# OCA1 (Putative tyrosine-protein phosphatase OCA1) in Saccharomyces cerevisiae

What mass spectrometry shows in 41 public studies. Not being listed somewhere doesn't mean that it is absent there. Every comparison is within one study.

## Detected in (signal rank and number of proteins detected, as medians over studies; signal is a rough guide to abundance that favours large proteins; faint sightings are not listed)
cultured cells — rank 1700 of 3600 (37 studies, middle half 1500 to 2000)
colonies — rank 1700 of 2500 (1 study)

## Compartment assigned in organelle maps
cytosol — yeast cells

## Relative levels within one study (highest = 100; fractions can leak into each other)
fractions of cultured cells: 100 kDa filter retentate 100, 50 kDa filter retentate 46, 30 kDa filter retentate 18
fractions of cultured cells: cytosol 100, 1,000 g pellet 22, 12,000 g pellet 17, 3,000 g pellet 17, down to 24,000 g pellet 13

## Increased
Saccharomyces cerevisiae BY4741 yeast cells | spe1 deletion vs wild type, both under 6 h nitrogen starvation | 2.5x (n=4)
clarified lysate of Saccharomyces cerevisiae BY4742 cells from log-phase culture | desiccated and rehydrated soluble fraction vs total lysate | 1.5x (n=3)

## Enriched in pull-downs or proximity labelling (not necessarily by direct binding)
anti-HA pull-downs from Saccharomyces cerevisiae cell lysates | HA-PUB1 WT pull-down vs background control pull-down | quantified only in PUB1 WT (n=5)
anti-HA pull-downs from Saccharomyces cerevisiae cell lysates | HA-PUB1 mutant N pull-down vs background control pull-down | quantified only in PUB1 mutant N (n=5)